== Fjoh_1152 (Aminopeptidase), Flavobacterium johnsoniae ==

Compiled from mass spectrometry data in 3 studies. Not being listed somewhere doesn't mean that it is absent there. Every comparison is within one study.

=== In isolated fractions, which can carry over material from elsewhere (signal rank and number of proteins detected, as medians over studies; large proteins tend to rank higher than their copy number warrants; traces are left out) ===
  cultured cells, soluble fraction  rank 240 of 2400 (1 study)
  cultured cells, membranes  rank 230 of 1700 (2 studies, 180 to 280)
  cultured cells, outer membrane  rank 290 of 1800 (1 study)
  cultured cells, culture medium  rank 310 of 1200 (1 study)